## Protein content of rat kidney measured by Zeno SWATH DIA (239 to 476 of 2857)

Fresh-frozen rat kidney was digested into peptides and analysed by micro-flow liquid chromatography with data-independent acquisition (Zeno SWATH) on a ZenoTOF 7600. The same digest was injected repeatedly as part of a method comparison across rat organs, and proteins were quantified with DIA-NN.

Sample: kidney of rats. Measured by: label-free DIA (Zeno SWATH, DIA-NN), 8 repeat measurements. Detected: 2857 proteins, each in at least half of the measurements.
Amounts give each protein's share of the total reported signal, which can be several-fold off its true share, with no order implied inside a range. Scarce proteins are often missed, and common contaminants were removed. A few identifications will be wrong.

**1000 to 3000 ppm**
  Dab2, Disabled homolog 2
  Fabp3, Fatty acid-binding protein, heart
  Fbp1, Fructose-1,6-bisphosphatase 1
  Nit1, Deaminated glutathione amidase
  Rps25, Small ribosomal subunit protein eS25
  Tmlhe, Trimethyllysine dioxygenase, mitochondrial
  Tpm1, Tropomyosin alpha-1 chain
  Vat1, Synaptic vesicle membrane protein VAT-1 homolog

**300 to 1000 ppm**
  A1m, Alpha-1-macroglobulin
  Abcg2, Broad substrate specificity ATP-binding cassette transporter ABCG2
  Acaa1a, 3-ketoacyl-CoA thiolase A, peroxisomal
  Acadl, Long-chain specific acyl-CoA dehydrogenase, mitochondrial
  Acads, Short-chain specific acyl-CoA dehydrogenase, mitochondrial
  Acadvl, Very long-chain specific acyl-CoA dehydrogenase, mitochondrial
  Actn1, Alpha-actinin-1
  Actr2, Actin-related protein 2
  Adh1, Alcohol dehydrogenase 1
  Adk, Adenosine kinase
  Aifm1, Apoptosis-inducing factor 1, mitochondrial
  Ak3, GTP:AMP phosphotransferase AK3, mitochondrial
  Akr1e2, 1,5-anhydro-D-fructose reductase
  Aldh1l1, Cytosolic 10-formyltetrahydrofolate dehydrogenase
  Ank3, Ankyrin-3
  Anp32a, Acidic leucine-rich nuclear phosphoprotein 32 family member A
  Anxa1, Annexin A1
  Anxa2, Annexin A2
  Anxa5, Annexin A5
  Anxa6, Annexin A6
  Apmap, Adipocyte plasma membrane-associated protein
  Apoa4, Apolipoprotein A-IV
  Apoe, Apolipoprotein E
  Aprt, Adenine phosphoribosyltransferase
  Arhgdia, Rho GDP-dissociation inhibitor 1
  Arpc2, Actin-related protein 2/3 complex subunit 2
  Aspa, Aspartoacylase
  Asrgl1, Isoaspartyl peptidase/L-asparaginase
  Atox1, Copper transport protein ATOX1
  Atp5f1e, ATP synthase F(1) complex subunit epsilon, mitochondrial
  Atp5mg, ATP synthase F(0) complex subunit g, mitochondrial
  Atp5mk, ATP synthase F(0) complex subunit k, mitochondrial
  Atp6v1b2, V-type proton ATPase subunit B, brain isoform
  Atp6v1e1, V-type proton ATPase subunit E 1
  Atp6v1f, V-type proton ATPase subunit F
  Bckdha, 2-oxoisovalerate dehydrogenase subunit alpha, mitochondrial
  Bsg, Basigin
  C1qbp, Complement component 1 Q subcomponent-binding protein, mitochondrial
  C3, Complement C3
  Canx, Calnexin
  Cap1, Adenylyl cyclase-associated protein 1
  Capza2, F-actin-capping protein subunit alpha-2
  Cct2, T-complex protein 1 subunit beta
  Cct3, T-complex protein 1 subunit gamma
  Cdc42, Cell division control protein 42 homolog
  Cdk16, Cyclin-dependent kinase 16
  Chdh, Choline dehydrogenase, mitochondrial
  Ckmt1, Creatine kinase U-type, mitochondrial
  Clta, Clathrin light chain A
  Cltrn, Collectrin
  Cmbl, Carboxymethylenebutenolidase homolog
  Cmpk1, UMP-CMP kinase
  Col1a1, Collagen alpha-1(I) chain
  Cox7a2, Cytochrome c oxidase subunit 7A2, mitochondrial
  Crym, Ketimine reductase mu-crystallin
  Cstb, Cystatin-B
  Ctsd, Cathepsin D
  Ctsl, Procathepsin L
  Cyp4a12, Cytochrome P450 4A12
  Dao, D-amino-acid oxidase
  Dcxr, L-xylulose reductase
  Dhrs4, Dehydrogenase/reductase SDR family member 4
  Diaph1, Protein diaphanous homolog 1
  Dpep1, Dipeptidase 1
  Dpp7, Dipeptidyl peptidase 2
  Dstn, Destrin
  Eci2, Enoyl-CoA delta isomerase 2
  Eef1a2, Elongation factor 1-alpha 2
  Eef1d, Elongation factor 1-delta
  Eif4a2, Eukaryotic initiation factor 4A-II
  Erp29, Endoplasmic reticulum resident protein 29
  Esd, S-formylglutathione hydrolase
  Fahd2a, Oxaloacetate tautomerase Fahd2a, mitochondrial
  Fam151a, Protein FAM151A
  Fau, Small ribosomal subunit protein eS30
  Flnc, Filamin-C
  Fmo3, Flavin-containing monooxygenase 3
  Gcsh, Glycine cleavage system H protein, mitochondrial
  Glo1, Lactoylglutathione lyase
  Gnb2, Guanine nucleotide-binding protein G(I)/G(S)/G(T) subunit beta-2
  Got1, Aspartate aminotransferase, cytoplasmic
  Gpd1, Glycerol-3-phosphate dehydrogenase [NAD(+)], cytoplasmic
  Gsr, Glutathione reductase
  Gstm2, Glutathione S-transferase Mu 2
  Gsto1, Glutathione S-transferase omega-1
  H1-5, Histone H1.5
  H2az1, Histone H2A.Z
  Haao, 3-hydroxyanthranilate 3,4-dioxygenase
  Hagh, Hydroxyacylglutathione hydrolase, mitochondrial
  Hba1, Hemoglobin subunit alpha-1/2
  Hibadh, 3-hydroxyisobutyrate dehydrogenase, mitochondrial
  Hmgcl, Hydroxymethylglutaryl-CoA lyase, mitochondrial
  Hnrnpc, Heterogeneous nuclear ribonucleoprotein C
  Hnrnph2, Heterogeneous nuclear ribonucleoprotein H2
  Hnrnpu, Heterogeneous nuclear ribonucleoprotein U
  Hpd, 4-hydroxyphenylpyruvate dioxygenase
  Hsp90aa1, Heat shock protein HSP 90-alpha
  Idh3a, Isocitrate dehydrogenase [NAD] subunit alpha, mitochondrial
  Idh3B, Isocitrate dehydrogenase [NAD] subunit beta, mitochondrial
  Idh3g, Isocitrate dehydrogenase [NAD] subunit gamma 1, mitochondrial
  Immt, MICOS complex subunit Mic60
  Ivd, Isovaleryl-CoA dehydrogenase, mitochondrial
  Kyat1, Kynurenine--oxoglutarate transaminase 1
  Lactb2, Endoribonuclease LACTB2
  Lap3, Cytosol aminopeptidase
  Lasp1, LIM and SH3 domain protein 1
  Lmna, Prelamin-A/C
  Lpp, Lipoma-preferred partner homolog
  Lrpap1, Alpha-2-macroglobulin receptor-associated protein
  Lypla1, Acyl-protein thioesterase 1
  Macroh2a1, Core histone macro-H2A.1
  Mat2a, S-adenosylmethionine synthase isoform type-2
  Mme, Neprilysin
  Mpc1, Mitochondrial pyruvate carrier 1
  Mpc2, Mitochondrial pyruvate carrier 2
  Msra, Mitochondrial peptide methionine sulfoxide reductase
  Mt-atp8, ATP synthase F(0) complex subunit 8
  Mthfd1, C-1-tetrahydrofolate synthase, cytoplasmic
  Myl9, Myosin regulatory light polypeptide 9
  Nat8, N-acetyltransferase 8
  Ncl, Nucleolin
  Ndufa10, NADH dehydrogenase [ubiquinone] 1 alpha subcomplex subunit 10, mitochondrial
  Ndufs2, NADH dehydrogenase [ubiquinone] iron-sulfur protein 2, mitochondrial
  Ndufs6, NADH dehydrogenase [ubiquinone] iron-sulfur protein 6, mitochondrial
  Nid2, Nidogen-2
  Nono, Non-POU domain-containing octamer-binding protein
  P56571, ES1 protein homolog, mitochondrial
  Pbld, Phenazine biosynthesis-like domain-containing protein
  Pcca, Propionyl-CoA carboxylase alpha chain, mitochondrial
  Pck1, Phosphoenolpyruvate carboxykinase, cytosolic [GTP]
  Pdia3, Protein disulfide-isomerase A3
  Pdxk, Pyridoxal kinase
  Pecr, Peroxisomal trans-2-enoyl-CoA reductase
  Pepd, Xaa-Pro dipeptidase
  Pgam1, Phosphoglycerate mutase 1
  Pgd, 6-phosphogluconate dehydrogenase, decarboxylating
  Pgrmc1, Membrane-associated progesterone receptor component 1
  Phb2, Prohibitin-2
  Phgdh, D-3-phosphoglycerate dehydrogenase
  Pnp, Purine nucleoside phosphorylase
  Ppib, Peptidyl-prolyl cis-trans isomerase B
  Prdx4, Peroxiredoxin-4
  Psme1, Proteasome activator complex subunit 1
  Pter, N-acetyltaurine hydrolase
  Ptges3, Prostaglandin E synthase 3
  Rab11b, Ras-related protein Rab-11B
  Rab5a, Ras-related protein Rab-5A
  Rab6a, Ras-related protein Rab-6A
  Rab7a, Ras-related protein Rab-7a
  Rac1, Ras-related C3 botulinum toxin substrate 1
  Rack1, Small ribosomal subunit protein RACK1
  Rad50, DNA repair protein RAD50
  Ran, GTP-binding nuclear protein Ran
  Rap1b, Ras-related protein Rap-1b
  Rbp1, Retinol-binding protein 1
  Rpl10, Large ribosomal subunit protein uL16
  Rpl10a, Large ribosomal subunit protein uL1
  Rpl11, Large ribosomal subunit protein uL5
  Rpl12, Large ribosomal subunit protein uL11
  Rpl13, Large ribosomal subunit protein eL13
  Rpl13a, Large ribosomal subunit protein uL13
  Rpl14, Large ribosomal subunit protein eL14
  Rpl17, Large ribosomal subunit protein uL22
  Rpl18, Large ribosomal subunit protein eL18
  Rpl21, Large ribosomal subunit protein eL21
  Rpl22, Large ribosomal subunit protein eL22
  Rpl23, Large ribosomal subunit protein uL14
  Rpl23a, Large ribosomal subunit protein uL23
  Rpl24, Large ribosomal subunit protein eL24
  Rpl26, Large ribosomal subunit protein uL24
  Rpl27a, Large ribosomal subunit protein uL15
  Rpl31, Large ribosomal subunit protein eL31
  Rpl34, Large ribosomal subunit protein eL34
  Rpl35, Large ribosomal subunit protein uL29
  Rpl35a, Large ribosomal subunit protein eL33
  Rpl38, Large ribosomal subunit protein eL38
  Rpl4, Large ribosomal subunit protein uL4
  Rpl5, Large ribosomal subunit protein uL18
  Rpl7, Large ribosomal subunit protein uL30
  Rpl7a, Large ribosomal subunit protein eL8
  Rpl8, Large ribosomal subunit protein uL2
  Rpl9, Large ribosomal subunit protein uL6
  Rplp0, Large ribosomal subunit protein uL10
  Rps12, Small ribosomal subunit protein eS12
  Rps13, Small ribosomal subunit protein uS15
  Rps15a, Small ribosomal subunit protein uS8
  Rps16, Small ribosomal subunit protein uS9
  Rps18, Small ribosomal subunit protein uS13
  Rps19, Small ribosomal subunit protein eS19
  Rps2, Small ribosomal subunit protein uS5
  Rps20, Small ribosomal subunit protein uS10
  Rps21, Small ribosomal subunit protein eS21
  Rps26, Small ribosomal subunit protein eS26
  Rps28, Small ribosomal subunit protein eS28
  Rps3, Small ribosomal subunit protein uS3
  Rps3a, Small ribosomal subunit protein eS1
  Rps4x, Small ribosomal subunit protein eS4
  Rps6, Small ribosomal subunit protein eS6
  Rps8, Small ribosomal subunit protein eS8
  Rps9, Small ribosomal subunit protein uS4
  Rpsa, Small ribosomal subunit protein uS2
  Scp2, Sterol carrier protein 2
  Scpep1, Retinoid-inducible serine carboxypeptidase
  Serpina1, Alpha-1-antiproteinase
  Serpina3k, Serine protease inhibitor A3K
  Serpina3l, Serine protease inhibitor A3L
  Slc22a6, Solute carrier family 22 member 6
  Slc25a11, Mitochondrial 2-oxoglutarate/malate carrier protein
  Slc3a1, Amino acid transporter heavy chain SLC3A1
  Slc4a4, Electrogenic sodium bicarbonate cotransporter 1
  Srsf2, Serine/arginine-rich splicing factor 2
  St13, Hsc70-interacting protein
  Suox, Sulfite oxidase, mitochondrial
  Tagln2, Transgelin-2
  Thnsl2, Threonine synthase-like 2
  Timm13, Mitochondrial import inner membrane translocase subunit Tim13
  Tpt1, Translationally-controlled tumor protein
  Trmt10c, tRNA methyltransferase 10 homolog C
  Tubb2a, Tubulin beta-2A chain
  Tubb5, Tubulin beta-5 chain
  Uba1, Ubiquitin-like modifier-activating enzyme 1
  Ube2n, Ubiquitin-conjugating enzyme E2 N
  Ugt2b1, UDP-glucuronosyltransferase 2B1
  Uqcrfs1, Cytochrome b-c1 complex subunit Rieske, mitochondrial
  Uqcrh, Cytochrome b-c1 complex subunit 6, mitochondrial
  Uqcrq, Cytochrome b-c1 complex subunit 8
  Vcp, Transitional endoplasmic reticulum ATPase
  Wdr1, WD repeat-containing protein 1
  Xpnpep2, Xaa-Pro aminopeptidase 2
  Ywhab, 14-3-3 protein beta/alpha